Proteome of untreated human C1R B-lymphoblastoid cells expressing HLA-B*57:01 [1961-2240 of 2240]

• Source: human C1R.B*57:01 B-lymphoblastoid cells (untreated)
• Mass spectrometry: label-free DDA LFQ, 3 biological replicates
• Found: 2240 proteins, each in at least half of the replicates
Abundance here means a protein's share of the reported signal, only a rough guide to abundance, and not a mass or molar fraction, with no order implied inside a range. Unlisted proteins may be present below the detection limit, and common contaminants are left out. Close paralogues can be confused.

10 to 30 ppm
• AATF, Protein AATF
• ABCD3, ATP-binding cassette sub-family D member 3
• ABI1, Abl interactor 1
• ABI3, ABI gene family member 3
• ACAD9, Complex I assembly factor ACAD9, mitochondrial
• ADGRE5, Adhesion G protein-coupled receptor E5
• ALDH3A2, Aldehyde dehydrogenase family 3 member A2
• ANAPC7, Anaphase-promoting complex subunit 7
• APOBEC3G, DNA dC->dU-editing enzyme APOBEC-3G
• AQR, RNA helicase aquarius
• ARF6, ADP-ribosylation factor 6
• ARHGAP17, Rho GTPase-activating protein 17
• ARL1, ADP-ribosylation factor-like protein 1
• ARMT1, Damage-control phosphatase ARMT1
• ATP2B1/ATP2B4, Plasma membrane calcium-transporting ATPase 1
• ATP6V1E1, V-type proton ATPase subunit E 1
• ATP6V1F, V-type proton ATPase subunit F
• BCAT2, Branched-chain-amino-acid aminotransferase, mitochondrial
• C12orf57, Protein C10
• C19orf53, Leydig cell tumor 10 kDa protein homolog
• CCDC134, Coiled-coil domain-containing protein 134
• CD2BP2, CD2 antigen cytoplasmic tail-binding protein 2
• CDC16, Cell division cycle protein 16 homolog
• CDK9, Cyclin-dependent kinase 9
• CLASP1, CLIP-associating protein 1
• CMC2, COX assembly mitochondrial protein 2 homolog
• CNOT9, CCR4-NOT transcription complex subunit 9
• COASY, Bifunctional coenzyme A synthase
• COPS5, COP9 signalosome complex subunit 5
• COPS7B, COP9 signalosome complex subunit 7b
• COX17, Cytochrome c oxidase copper chaperone
• CRLF3, Cytokine receptor-like factor 3
• CSTF1, Cleavage stimulation factor subunit 1
• CTSZ, Cathepsin Z
• CUTA, Protein CutA
• CYFIP2, Cytoplasmic FMR1-interacting protein 2
• DDX51, ATP-dependent RNA helicase DDX51
• DHX36, ATP-dependent DNA/RNA helicase DHX36
• DHX38, Pre-mRNA-splicing factor ATP-dependent RNA helicase PRP16
• DNAJC11, DnaJ homolog subfamily C member 11
• DNAJC19, Mitochondrial import inner membrane translocase subunit TIM14
• DOCK1, Dedicator of cytokinesis protein 1
• EED, Polycomb protein EED
• EIF2B4, Translation initiation factor eIF2B subunit delta
• EXOSC3, Exosome complex component RRP40
• EXOSC5, Exosome complex component RRP46
• FAM118B, Protein FAM118B
• FBXO7, F-box only protein 7
• FER/FES, Tyrosine-protein kinase Fer
• FKBP8, Peptidyl-prolyl cis-trans isomerase FKBP8
• FLII, Protein flightless-1 homolog
• GAK, Cyclin-G-associated kinase
• GET4, Golgi to ER traffic protein 4 homolog
• GINS3, DNA replication complex GINS protein PSF3
• GLOD4, Glyoxalase domain-containing protein 4
• GM2A, Ganglioside GM2 activator
• GNA13, Guanine nucleotide-binding protein subunit alpha-13
• GOLPH3, Golgi phosphoprotein 3
• GRSF1, G-rich sequence factor 1
• GTF2E1, General transcription factor IIE subunit 1
• GTF3C3, General transcription factor 3C polypeptide 3
• GUK1, Guanylate kinase
• HDAC2, Histone deacetylase 2
• HSD17B12, Very-long-chain 3-oxoacyl-CoA reductase
• HSPBP1, Hsp70-binding protein 1
• IFI35, Interferon-induced 35 kDa protein
• ILVBL, 2-hydroxyacyl-CoA lyase 2
• IRF3, Interferon regulatory factor 3
• ISG20, Interferon-stimulated gene 20 kDa protein
• ISOC2, Isochorismatase domain-containing protein 2
• IST1, IST1 homolog
• KCNAB2, Voltage-gated potassium channel subunit beta-2
• LAMTOR2, Ragulator complex protein LAMTOR2
• LPGAT1, Acyl-CoA:lysophosphatidylglycerol acyltransferase 1
• LSM7, U6 snRNA-associated Sm-like protein LSm7
• MAGED2, Melanoma-associated antigen D2
• MAK16, Protein MAK16 homolog
• MCCC1, Methylcrotonoyl-CoA carboxylase subunit alpha, mitochondrial
• MRPL1, Large ribosomal subunit protein uL1m
• MRPL19, Large ribosomal subunit protein bL19m
• MRPL24, Large ribosomal subunit protein uL24m
• MRPL44, Large ribosomal subunit protein mL44
• MRPL50, Large ribosomal subunit protein mL50
• MRPL9, Large ribosomal subunit protein bL9m
• MRPS16, Small ribosomal subunit protein bS16m
• MRPS18B, Small ribosomal subunit protein mS40
• MRPS31, Small ribosomal subunit protein mS31
• MRPS35, Small ribosomal subunit protein mS35
• MRPS7, Small ribosomal subunit protein uS7m
• MYEF2, Myelin expression factor 2
• MYLK, Myosin light chain kinase, smooth muscle
• MYO1F/MYO1E, Unconventional myosin-If
• NAE1, NEDD8-activating enzyme E1 regulatory subunit
• NCF4, Neutrophil cytosol factor 4
• NCOA5, Nuclear receptor coactivator 5
• NDE1/NDEL1, Nuclear distribution protein nudE homolog 1
• NELFB, Negative elongation factor B
• NIP7, 60S ribosome subunit biogenesis protein NIP7 homolog
• NOP10, H/ACA ribonucleoprotein complex subunit 3
• NUP107, Nuclear pore complex protein Nup107
• NUP214, Nuclear pore complex protein Nup214
• NUSAP1, Nucleolar and spindle-associated protein 1
• OAS2, 2'-5'-oligoadenylate synthase 2
• ORC3, Origin recognition complex subunit 3
• OXSR1, Serine/threonine-protein kinase OSR1
• PAIP2, Polyadenylate-binding protein-interacting protein 2
• PAX5/PAX2/PAX8, Paired box protein Pax-5
• PBK, Lymphokine-activated killer T-cell-originated protein kinase
• PHGDH, D-3-phosphoglycerate dehydrogenase
• PKN1, Serine/threonine-protein kinase N1
• PLOD2, Procollagen-lysine,2-oxoglutarate 5-dioxygenase 2
• PLSCR1, Phospholipid scramblase 1
• PPCDC, Phosphopantothenoylcysteine decarboxylase
• PPWD1, Peptidylprolyl isomerase domain and WD repeat-containing protein 1
• PRIM2, DNA primase large subunit
• PRKACB/PRKACA/PRKACG, cAMP-dependent protein kinase catalytic subunit beta
• PSPH, Phosphoserine phosphatase
• PUDP, Pseudouridine-5'-phosphatase
• PYCARD, Apoptosis-associated speck-like protein containing a CARD
• RABL6, Rab-like protein 6
• RBM26, RNA-binding protein 26
• RBM27, RNA-binding protein 27
• RBM47, RNA-binding protein 47
• RELA, Transcription factor p65
• RFC1, Replication factor C subunit 1
• RIMOC1, RAB7A-interacting MON1-CCZ1 complex subunit 1
• RNF126, E3 ubiquitin-protein ligase RNF126
• RPAP1, RNA polymerase II-associated protein 1
• RPL26L1, Ribosomal protein uL24-like
• RPP30, Ribonuclease P protein subunit p30
• RPS6KA1, Ribosomal protein S6 kinase alpha-1
• RSL24D1, Probable ribosome biogenesis protein RLP24
• RTCA, RNA 3'-terminal phosphate cyclase
• RUFY1, RUN and FYVE domain-containing protein 1
• SAR1B, Small COPII coat GTPase SAR1B
• SDAD1, Protein SDA1 homolog
• SDCBP, Syntenin-1
• SEC11C, Signal peptidase complex catalytic subunit SEC11C
• SEPTIN1, Septin-1
• SIN3A, Paired amphipathic helix protein Sin3a
• SLC12A6/SLC12A4, Solute carrier family 12 member 6
• SLC16A3, Monocarboxylate transporter 4
• SLC1A4, Neutral amino acid transporter A
• SLC25A13, Electrogenic aspartate/glutamate antiporter SLC25A13, mitochondrial
• SMARCD3, SWI/SNF-related matrix-associated actin-dependent regulator of chromatin subfamily D member 3
• SPC25, Kinetochore protein Spc25
• SQSTM1, Sequestosome-1
• SRPK1, SRSF protein kinase 1
• STUB1, E3 ubiquitin-protein ligase CHIP
• TAB1, TGF-beta-activated kinase 1 and MAP3K7-binding protein 1
• THEM6, Protein THEM6
• THOC1, THO complex subunit 1
• TM9SF2, Transmembrane 9 superfamily member 2
• TMEM214, Transmembrane protein 214
• TNFAIP8, Tumor necrosis factor alpha-induced protein 8
• TOMM5, Mitochondrial import receptor subunit TOM5 homolog
• TOMM6, Mitochondrial import receptor subunit TOM6 homolog
• TOMM70, Mitochondrial import receptor subunit TOM70
• TRIP12, E3 ubiquitin-protein ligase TRIP12
• TXNDC9, Thioredoxin domain-containing protein 9
• UBR7, Putative E3 ubiquitin-protein ligase UBR7
• USP15, Ubiquitin carboxyl-terminal hydrolase 15
• USP9X, Ubiquitin carboxyl-terminal hydrolase 9X
• VPS4A, Vacuolar protein sorting-associated protein 4A
• WASF2, Actin-binding protein WASF2
• WDR5, WD repeat-containing protein 5
• WDR82, WD repeat-containing protein 82
• XPO7, Exportin-7
• XRCC4, DNA repair protein XRCC4
• YARS2, Tyrosine--tRNA ligase, mitochondrial
• YTHDC1, YTH domain-containing protein 1
• YTHDC2, 3'-5' RNA helicase YTHDC2
• ZBTB8OS, Protein archease
• ZC3H18, Zinc finger CCCH domain-containing protein 18

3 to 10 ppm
• AGPAT5, 1-acyl-sn-glycerol-3-phosphate acyltransferase epsilon
• ANAPC1, Anaphase-promoting complex subunit 1
• ASCC3, Activating signal cointegrator 1 complex subunit 3
• ATAD1, Outer mitochondrial transmembrane helix translocase
• ATL2, Atlastin-2
• BABAM2, BRISC and BRCA1-A complex member 2
• BAG5, BAG family molecular chaperone regulator 5
• BLNK, B-cell linker protein
• C19orf25, UPF0449 protein C19orf25
• CD79B, B-cell antigen receptor complex-associated protein beta chain
• CETN2, Centrin-2
• CNOT2, CCR4-NOT transcription complex subunit 2
• COIL, Coilin
• COMMD1, COMM domain-containing protein 1
• CTCF, Transcriptional repressor CTCF
• DDX19B, ATP-dependent RNA helicase DDX19B
• DDX20, Probable ATP-dependent RNA helicase DDX20
• DHX29, ATP-dependent RNA helicase DHX29
• DHX30, ATP-dependent RNA helicase DHX30
• DIP2B, Disco-interacting protein 2 homolog B
• DPH5, Diphthine methyl ester synthase
• ELOA, Elongin-A
• EMC2, ER membrane protein complex subunit 2
• EP300/CREBBP, Histone acetyltransferase p300
• FASTKD2, FAST kinase domain-containing protein 2, mitochondrial
• FIS1, Mitochondrial fission 1 protein
• FLYWCH2, FLYWCH family member 2
• FUCA1, Tissue alpha-L-fucosidase
• GBE1, 1,4-alpha-glucan-branching enzyme
• GGA1, ADP-ribosylation factor-binding protein GGA1
• GGA3, ADP-ribosylation factor-binding protein GGA3
• GMFB, Glia maturation factor beta
• GOSR2, Golgi SNAP receptor complex member 2
• GTF2A1, Transcription initiation factor IIA subunit 1
• GTF3C1, General transcription factor 3C polypeptide 1
• GTF3C4, General transcription factor 3C polypeptide 4
• HEATR3, HEAT repeat-containing protein 3
• HERC5, E3 ISG15--protein ligase HERC5
• HMOX1, Heme oxygenase 1
• IFT25, Intraflagellar transport protein 25 homolog
• IFT27, Intraflagellar transport protein 27 homolog
• INTS13, Integrator complex subunit 13
• IPO11, Importin-11
• IREB2, Iron-responsive element-binding protein 2
• ITGB2, Integrin beta-2
• JAK3, Tyrosine-protein kinase JAK3
• JMJD6, Bifunctional arginine demethylase and lysyl-hydroxylase JMJD6
• KDM3B, Lysine-specific demethylase 3B
• KIF4A, Chromosome-associated kinesin KIF4A
• LZIC, Protein LZIC
• MAP1S, Microtubule-associated protein 1S
• MEF2D/MEF2C/MEF2A, Myocyte-specific enhancer factor 2D
• METTL13, eEF1A lysine and N-terminal methyltransferase
• MLH1, DNA mismatch repair protein Mlh1
• MRPL20, Large ribosomal subunit protein bL20m
• MRPS2, Small ribosomal subunit protein uS2m
• MYCBP2, E3 ubiquitin-protein ligase MYCBP2
• MYH2/MYH8/MYH13/…, Myosin-2
• NDUFA10, NADH dehydrogenase [ubiquinone] 1 alpha subcomplex subunit 10, mitochondrial
• NDUFS5, NADH dehydrogenase [ubiquinone] iron-sulfur protein 5
• NOP53, Ribosome biogenesis protein NOP53
• NSD2, Histone-lysine N-methyltransferase NSD2
• NUP37, Nucleoporin Nup37
• OXA1L, Mitochondrial inner membrane protein OXA1L
• PARP14, Protein mono-ADP-ribosyltransferase PARP14
• PAXBP1, PAX3- and PAX7-binding protein 1
• PDXP, Chronophin
• PIGS, GPI-anchor transamidase component PIGS
• PLEKHO2, Pleckstrin homology domain-containing family O member 2
• POLR1B, DNA-directed RNA polymerase I subunit RPA2
• POU2AF1, POU domain class 2-associating factor 1
• PPP1R14B, Protein phosphatase 1 regulatory subunit 14B
• PRIM1, DNA primase small subunit
• PTPMT1, Phosphatidylglycerophosphatase and protein-tyrosine phosphatase 1
• RCN2, Reticulocalbin-2
• RDH11, Retinol dehydrogenase 11
• RDH13, Retinol dehydrogenase 13
• REXO4, RNA exonuclease 4
• RIOK2, Serine/threonine-protein kinase RIO2
• RLIG1, RNA ligase 1
• RPF2, Ribosome production factor 2 homolog
• SAMD9, Sterile alpha motif domain-containing protein 9
• SCARB2, Lysosome membrane protein 2
• SCFD2, Sec1 family domain-containing protein 2
• SCOC, Short coiled-coil protein
• THYN1, Thymocyte nuclear protein 1
• TIMELESS, Protein timeless homolog
• TMEM126A, Transmembrane protein 126A
• TMOD1, Tropomodulin-1
• TRMT1, tRNA (guanine(26)-N(2))-dimethyltransferase
• TRMT10C, tRNA methyltransferase 10 homolog C
• TRMT1L, tRNA (guanine(27)-N(2))-dimethyltransferase
• TRMT2A, tRNA (uracil-5-)-methyltransferase homolog A
• TSR2, Pre-rRNA-processing protein TSR2 homolog
• TTC27, Tetratricopeptide repeat protein 27
• TXLNG, Gamma-taxilin
• UBE2Q1/UBE2Q2, Ubiquitin-conjugating enzyme E2 Q1
• URB2, Unhealthy ribosome biogenesis protein 2 homolog
• WASHC2C/WASHC2A, WASH complex subunit 2C
• WTAP, Pre-mRNA-splicing regulator WTAP
• XPNPEP3, Xaa-Pro aminopeptidase 3
• YLPM1, YLP motif-containing protein 1
• ZFAND6, AN1-type zinc finger protein 6

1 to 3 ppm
• BRAT1, Integrator complex assembly factor BRAT1
• SCYL2, SCY1-like protein 2
• ZC3H14, Zinc finger CCCH domain-containing protein 14